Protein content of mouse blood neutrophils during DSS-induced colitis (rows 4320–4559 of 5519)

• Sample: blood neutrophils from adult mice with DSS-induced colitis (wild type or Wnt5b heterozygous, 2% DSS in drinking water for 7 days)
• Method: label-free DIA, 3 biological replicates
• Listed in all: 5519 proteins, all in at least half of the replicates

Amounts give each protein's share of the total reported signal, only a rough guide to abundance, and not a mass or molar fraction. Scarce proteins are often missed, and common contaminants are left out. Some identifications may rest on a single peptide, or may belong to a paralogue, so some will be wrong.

Atg12 (Ubiquitin-like protein ATG12): 6.8 ppm; Rnf185 (E3 ubiquitin-protein ligase RNF185): 6.8 ppm; Abhd11 (sn-1-specific diacylglycerol lipase ABHD11): 6.8 ppm; Eef1akmt2 (EEF1A lysine methyltransferase 2): 6.8 ppm; Rnf130 (E3 ubiquitin-protein ligase RNF130): 6.8 ppm; Adam9 (Disintegrin and metalloproteinase domain-containing protein 9): 6.8 ppm; Tbck (TBC domain-containing protein kinase-like protein): 6.8 ppm; Jmjd1c (Probable JmjC domain-containing histone demethylation protein 2C): 6.8 ppm; Agpat5 (1-acyl-sn-glycerol-3-phosphate acyltransferase epsilon): 6.7 ppm; Bloc1s5 (Biogenesis of lysosome-related organelles complex 1 subunit 5): 6.7 ppm; Ubp1 (Upstream-binding protein 1): 6.7 ppm; Fmc1 (Protein FMC1 homolog): 6.7 ppm; Q9CRC3 (UPF0235 protein C15orf40 homolog): 6.7 ppm; Rnf167 (E3 ubiquitin-protein ligase RNF167): 6.7 ppm; Mdm1 (Nuclear protein MDM1): 6.7 ppm; Dnajc17 (DnaJ homolog subfamily C member 17): 6.7 ppm; Actr5 (Actin-related protein 5): 6.7 ppm; Tnfrsf26 (Tumor necrosis factor receptor superfamily member 26): 6.7 ppm; Mrpl23 (Large ribosomal subunit protein uL23m): 6.7 ppm; Renbp (N-acylglucosamine 2-epimerase): 6.7 ppm; Fam76a (Protein FAM76A): 6.7 ppm; Dguok (Deoxyguanosine kinase, mitochondrial): 6.7 ppm; Lpp (Lipoma-preferred partner homolog): 6.7 ppm; Dapp1 (Dual adapter for phosphotyrosine and 3-phosphotyrosine and 3-phosphoinositide): 6.7 ppm; Cebpd (CCAAT/enhancer-binding protein delta): 6.7 ppm; Nhej1 (Non-homologous end-joining factor 1): 6.7 ppm.
Znf516 (Zinc finger protein 516): 6.7 ppm; Dnmt3a (DNA (cytosine-5)-methyltransferase 3A): 6.7 ppm; Q3U7U4 (Transmembrane protein C1orf162 homolog): 6.7 ppm; Clec1b (C-type lectin domain family 1 member B): 6.6 ppm; Mrpl50 (Large ribosomal subunit protein mL50): 6.6 ppm; Snx15 (Sorting nexin-15): 6.6 ppm; Tmem106b (Transmembrane protein 106B): 6.6 ppm; Cdkn2c (Cyclin-dependent kinase 4 inhibitor C): 6.6 ppm; Retreg3 (Reticulophagy regulator 3): 6.6 ppm; Nme3 (Nucleoside diphosphate kinase 3): 6.6 ppm; Chd2 (Chromodomain-helicase-DNA-binding protein 2): 6.6 ppm; Cep350 (Centrosome-associated protein 350): 6.6 ppm; Q80WR5 (UPF0688 protein C1orf174 homolog): 6.6 ppm; Rhot1 (Mitochondrial Rho GTPase 1): 6.6 ppm; Cdc34 (Ubiquitin-conjugating enzyme E2 R1): 6.6 ppm; Paf1 (RNA polymerase II-associated factor 1 homolog): 6.6 ppm; Tmed8 (Protein TMED8): 6.6 ppm; D3Ertd751e (UPF0462 protein C4orf33 homolog): 6.5 ppm; Snx10 (Sorting nexin-10): 6.5 ppm; Abcc1 (Multidrug resistance-associated protein 1): 6.5 ppm; Nle1 (Notchless protein homolog 1): 6.5 ppm; Acbd5 (Acyl-CoA-binding domain-containing protein 5): 6.5 ppm; Ptrhd1 (Putative peptidyl-tRNA hydrolase PTRHD1): 6.5 ppm; Ylpm1 (YLP motif-containing protein 1): 6.5 ppm; Wdr45b (WD repeat domain phosphoinositide-interacting protein 3): 6.5 ppm; Gtf3c4 (General transcription factor 3C polypeptide 4): 6.5 ppm.
Hbs1l (HBS1-like protein): 6.5 ppm; Uros (Uroporphyrinogen-III synthase): 6.5 ppm; Chmp7 (Charged multivesicular body protein 7): 6.4 ppm; Naa25 (N-alpha-acetyltransferase 25, NatB auxiliary subunit): 6.4 ppm; Pigb (GPI alpha-1,2-mannosyltransferase 3): 6.4 ppm; Spty2d1 (Protein SPT2 homolog): 6.4 ppm; Gp9 (Platelet glycoprotein IX): 6.4 ppm; Mecr (Enoyl-[acyl-carrier-protein] reductase, mitochondrial): 6.4 ppm; Brpf1 (Peregrin): 6.4 ppm; Gpr108 (Protein GPR108): 6.4 ppm; Map3k7 (Mitogen-activated protein kinase kinase kinase 7): 6.4 ppm; Tmem9b (Transmembrane protein 9B): 6.4 ppm; Dicer1 (Endoribonuclease Dicer): 6.4 ppm; Pan3 (PAN2-PAN3 deadenylation complex subunit Pan3): 6.4 ppm; Chchd4 (Mitochondrial intermembrane space import and assembly protein 40): 6.4 ppm; Usp3 (Ubiquitin carboxyl-terminal hydrolase 3): 6.3 ppm; Prr9 (Proline-rich protein 9): 6.3 ppm; Cc2d1a (Coiled-coil and C2 domain-containing protein 1A): 6.3 ppm; Pum1 (Pumilio homolog 1): 6.3 ppm; Mrpl11 (Large ribosomal subunit protein uL11m): 6.3 ppm; Rabgef1 (Rab5 GDP/GTP exchange factor): 6.3 ppm; Gon7 (EKC/KEOPS complex subunit GON7): 6.3 ppm; Tppp3 (Tubulin polymerization-promoting protein family member 3): 6.3 ppm; Slc6a4 (Sodium-dependent serotonin transporter): 6.3 ppm; Zfyve1 (Zinc finger FYVE domain-containing protein 1): 6.3 ppm; Borcs7 (BLOC-1-related complex subunit 7): 6.3 ppm.
Ints11 (Integrator complex subunit 11): 6.3 ppm; Ncoa2 (Nuclear receptor coactivator 2): 6.3 ppm; Cdk6 (Cyclin-dependent kinase 6): 6.3 ppm; Vps37b (Vacuolar protein sorting-associated protein 37B): 6.3 ppm; Smpd2 (Sphingomyelin phosphodiesterase 2): 6.3 ppm; Baz2a (Bromodomain adjacent to zinc finger domain protein 2A): 6.3 ppm; Mrtfa (Myocardin-related transcription factor A): 6.3 ppm; Mlst8 (Target of rapamycin complex subunit LST8): 6.3 ppm; Src (Proto-oncogene tyrosine-protein kinase Src): 6.2 ppm; Kdm6b (Lysine-specific demethylase 6B): 6.2 ppm; Tspan13 (Tetraspanin-13): 6.2 ppm; Fas (Tumor necrosis factor receptor superfamily member 6): 6.2 ppm; Ints14 (Integrator complex subunit 14): 6.2 ppm; Med18 (Mediator of RNA polymerase II transcription subunit 18): 6.2 ppm; Wdr70 (WD repeat-containing protein 70): 6.2 ppm; Katnb1 (Katanin p80 WD40 repeat-containing subunit B1): 6.2 ppm; Crtc2 (CREB-regulated transcription coactivator 2): 6.2 ppm; Kif15 (Kinesin-like protein KIF15): 6.2 ppm; Klf3 (Krueppel-like factor 3): 6.2 ppm; Wdr91 (WD repeat-containing protein 91): 6.2 ppm; Poldip2 (Polymerase delta-interacting protein 2): 6.2 ppm; Kat8 (Histone acetyltransferase KAT8): 6.1 ppm; Ergic3 (Endoplasmic reticulum-Golgi intermediate compartment protein 3): 6.1 ppm; Paxip1 (PAX-interacting protein 1): 6.1 ppm; Ube2o ((E3-independent) E2 ubiquitin-conjugating enzyme UBE2O): 6.1 ppm; Usp38 (Ubiquitin carboxyl-terminal hydrolase 38): 6.1 ppm.
Suds3 (Sin3 histone deacetylase corepressor complex component SDS3): 6.1 ppm; Tnfrsf1a (Tumor necrosis factor receptor superfamily member 1A): 6.1 ppm; Dda1 (DET1- and DDB1-associated protein 1): 6.1 ppm; Arhgap26 (Rho GTPase-activating protein 26): 6.1 ppm; Fam221a (Protein FAM221A): 6 ppm; Maz (Myc-associated zinc finger protein): 6 ppm; Pelo (Protein pelota homolog): 6 ppm; Ambra1 (Activating molecule in BECN1-regulated autophagy protein 1): 6 ppm; Acss1 (Acetyl-coenzyme A synthetase 2-like, mitochondrial): 6 ppm; Arsg (Arylsulfatase G): 6 ppm; Faim (Fas apoptotic inhibitory molecule 1): 6 ppm; Dnaaf5 (Dynein axonemal assembly factor 5): 6 ppm; Oasl2 (2'-5'-oligoadenylate synthase-like protein 2): 6 ppm; Tacc3 (Transforming acidic coiled-coil-containing protein 3): 6 ppm; Zfp91 (E3 ubiquitin-protein ligase ZFP91): 6 ppm; Resf1 (Retroelement silencing factor 1): 6 ppm; Lyar (Cell growth-regulating nucleolar protein): 6 ppm; Tarm1 (T-cell-interacting, activating receptor on myeloid cells protein 1): 6 ppm; Apoc1 (Apolipoprotein C-I): 6 ppm; Elp2 (Elongator complex protein 2): 6 ppm; Erc1 (ELKS/Rab6-interacting/CAST family member 1): 6 ppm; Commd6 (COMM domain-containing protein 6): 5.9 ppm; Ntaq1 (Protein N-terminal glutamine amidohydrolase): 5.9 ppm; Mospd1 (Motile sperm domain-containing protein 1): 5.9 ppm; L1cam (Neural cell adhesion molecule L1): 5.9 ppm; Taf8 (Transcription initiation factor TFIID subunit 8): 5.9 ppm.
Gskip (GSK3B-interacting protein): 5.9 ppm; Card19 (Caspase recruitment domain-containing protein 19): 5.9 ppm; St3gal5 (Lactosylceramide alpha-2,3-sialyltransferase): 5.9 ppm; Naaa (N-acylethanolamine-hydrolyzing acid amidase): 5.9 ppm; Map3k15 (Mitogen-activated protein kinase kinase kinase 15): 5.9 ppm; Ppic (Peptidyl-prolyl cis-trans isomerase C): 5.9 ppm; Mocs2 (Molybdopterin synthase sulfur carrier subunit): 5.9 ppm; Hikeshi (Protein Hikeshi): 5.9 ppm; Serpinc1 (Antithrombin-III): 5.9 ppm; Agap1/Agap3 (Arf-GAP with GTPase, ANK repeat and PH domain-containing protein 1): 5.9 ppm; Bcl6 (B-cell lymphoma 6 protein homolog): 5.9 ppm; Orm2 (Alpha-1-acid glycoprotein 2): 5.9 ppm; Gss (Glutathione synthetase): 5.9 ppm; Sec24a (Protein transport protein Sec24A): 5.9 ppm; Txndc9 (Thioredoxin domain-containing protein 9): 5.8 ppm; Tmem263 (Transmembrane protein 263): 5.8 ppm; Wdr12 (Ribosome biogenesis protein WDR12): 5.8 ppm; Chek2 (Serine/threonine-protein kinase Chk2): 5.8 ppm; Kdm6a (Lysine-specific demethylase 6A): 5.8 ppm; Uimc1 (BRCA1-A complex subunit RAP80): 5.8 ppm; Lonp2 (Lon protease homolog 2, peroxisomal): 5.8 ppm; Pxmp4 (Peroxisomal membrane protein 4): 5.8 ppm; Fnbp4 (Formin-binding protein 4): 5.8 ppm; Adar (Double-stranded RNA-specific adenosine deaminase): 5.8 ppm; Hycc1 (Hyccin): 5.8 ppm; Cbr3 (Carbonyl reductase [NADPH] 3): 5.8 ppm.
Crisp1 (Cysteine-rich secretory protein 1): 5.8 ppm; Pter (N-acetyltaurine hydrolase): 5.8 ppm; Mcfd2 (Multiple coagulation factor deficiency protein 2 homolog): 5.8 ppm; Cep55 (Centrosomal protein of 55 kDa): 5.7 ppm; Eef1akmt1 (EEF1A lysine methyltransferase 1): 5.7 ppm; Tmem115 (Transmembrane protein 115): 5.7 ppm; Q80X32 (UPF0461 protein C5orf24 homolog): 5.7 ppm; Mrpl17 (Large ribosomal subunit protein bL17m): 5.7 ppm; Ubr7 (Putative E3 ubiquitin-protein ligase UBR7): 5.7 ppm; Mrpl22 (Large ribosomal subunit protein uL22m): 5.7 ppm; Tfe3 (Transcription factor E3): 5.7 ppm; Akt1s1 (Proline-rich AKT1 substrate 1): 5.7 ppm; Rps6kb1 (Ribosomal protein S6 kinase beta-1): 5.7 ppm; Chtf18 (Chromosome transmission fidelity protein 18 homolog): 5.7 ppm; Gtf3c2 (General transcription factor 3C polypeptide 2): 5.7 ppm; Ces1c (Carboxylesterase 1C): 5.7 ppm; Ubfd1 (Ubiquitin domain-containing protein UBFD1): 5.7 ppm; Dsg3 (Desmoglein-3): 5.7 ppm; Ndrg3 (Protein NDRG3): 5.7 ppm; Nos1ap (Carboxyl-terminal PDZ ligand of neuronal nitric oxide synthase protein): 5.7 ppm; Saal1 (Protein SAAL1): 5.6 ppm; Fah (Fumarylacetoacetase): 5.6 ppm; Sdf2 (Stromal cell-derived factor 2): 5.6 ppm; Ptcd3 (Small ribosomal subunit protein mS39): 5.6 ppm; Cyria (CYFIP-related Rac1 interactor A): 5.6 ppm; Snx11 (Sorting nexin-11): 5.6 ppm.
Nrbf2 (Nuclear receptor-binding factor 2): 5.6 ppm; Mtmr1 (Phosphatidylinositol-3-phosphate phosphatase MTMR1): 5.6 ppm; Tmc8 (Transmembrane channel-like protein 8): 5.6 ppm; Foxj2 (Forkhead box protein J2): 5.6 ppm; Zfp62 (Zinc finger protein 62): 5.6 ppm; Psmg3 (Proteasome assembly chaperone 3): 5.6 ppm; Bcap29 (B-cell receptor-associated protein 29): 5.6 ppm; Ndst1 (Bifunctional heparan sulfate N-deacetylase/N-sulfotransferase 1): 5.6 ppm; Dhx30 (ATP-dependent RNA helicase DHX30): 5.6 ppm; Ubr1 (E3 ubiquitin-protein ligase UBR1): 5.6 ppm; Jmjd6 (Bifunctional arginine demethylase and lysyl-hydroxylase JMJD6): 5.6 ppm; Aox1 (Aldehyde oxidase 1): 5.6 ppm; Rhbdd1 (Rhomboid-related protein 4): 5.6 ppm; Phf6 (PHD finger protein 6): 5.6 ppm; Isca2 (Iron-sulfur cluster assembly 2 homolog, mitochondrial): 5.5 ppm; Kin (DNA/RNA-binding protein KIN17): 5.5 ppm; Matk (Megakaryocyte-associated tyrosine-protein kinase): 5.5 ppm; Brd9 (Bromodomain-containing protein 9): 5.5 ppm; Znf740 (Zinc finger protein 740): 5.5 ppm; Tbp/Tbpl2 (TATA-box-binding protein): 5.5 ppm; Insr (Insulin receptor): 5.5 ppm; Cnr2 (Cannabinoid receptor 2): 5.5 ppm; Txn2 (Thioredoxin, mitochondrial): 5.5 ppm; Atf1 (Cyclic AMP-dependent transcription factor ATF-1): 5.5 ppm; Trappc14 (Trafficking protein particle complex subunit 14): 5.5 ppm; Spata13 (Spermatogenesis-associated protein 13): 5.5 ppm.
Cdk12 (Cyclin-dependent kinase 12): 5.5 ppm; Uhrf1 (E3 ubiquitin-protein ligase UHRF1): 5.5 ppm; Tmc5 (Transmembrane channel-like protein 5): 5.5 ppm; Wdr45 (WD repeat domain phosphoinositide-interacting protein 4): 5.5 ppm; Lhpp (Phospholysine phosphohistidine inorganic pyrophosphate phosphatase): 5.5 ppm; Atp9b (Probable phospholipid-transporting ATPase IIB): 5.5 ppm; Med12 (Mediator of RNA polymerase II transcription subunit 12): 5.5 ppm; Sowahc (Ankyrin repeat domain-containing protein SOWAHC): 5.5 ppm; Tiam2 (Rho guanine nucleotide exchange factor TIAM2): 5.5 ppm; Pofut2 (GDP-fucose protein O-fucosyltransferase 2): 5.4 ppm; Eif4e2 (Eukaryotic translation initiation factor 4E type 2): 5.4 ppm; Siae (Sialate O-acetylesterase): 5.4 ppm; Med10 (Mediator of RNA polymerase II transcription subunit 10): 5.4 ppm; Kmt2d (Histone-lysine N-methyltransferase 2D): 5.4 ppm; Ccs (Copper chaperone for superoxide dismutase): 5.4 ppm; Clpx (ATP-dependent clpX-like chaperone, mitochondrial): 5.4 ppm; Tle1/Tle4 (Transducin-like enhancer protein 1): 5.4 ppm; Mrpl43 (Large ribosomal subunit protein mL43): 5.4 ppm; Septin1 (Septin-1): 5.4 ppm; Il17ra (Interleukin-17 receptor A): 5.4 ppm; Rdh14 (Retinol dehydrogenase 14): 5.4 ppm; Stk3 (Serine/threonine-protein kinase 3): 5.4 ppm; Anapc2 (Anaphase-promoting complex subunit 2): 5.4 ppm; Riok1 (Serine/threonine-protein kinase RIO1): 5.4 ppm; Ddhd2 (Triacylglycerol hydrolase DDHD2): 5.4 ppm; Dhrs13 (Dehydrogenase/reductase SDR family member 13): 5.4 ppm.
Hic2 (Hypermethylated in cancer 2 protein): 5.4 ppm; Klhl36 (Kelch-like protein 36): 5.3 ppm; Mrpl18 (Large ribosomal subunit protein uL18m): 5.3 ppm; Scyl1 (N-terminal kinase-like protein): 5.3 ppm; Ank2 (Ankyrin-2): 5.3 ppm; Anapc7 (Anaphase-promoting complex subunit 7): 5.3 ppm.